== Labeo rohita ROHU_015430 (AP-2 complex subunit alpha-2-like isoform X5) ==

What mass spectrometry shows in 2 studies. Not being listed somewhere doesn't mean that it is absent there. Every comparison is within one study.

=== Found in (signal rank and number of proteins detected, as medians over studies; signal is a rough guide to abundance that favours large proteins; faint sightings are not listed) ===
• kidney (Labeo rohita with Edwardsiella tarda)	#130 of 660 (1 study)
• kidney	#160 of 820 (1 study)
• intestine	#290 of 2000 (1 study)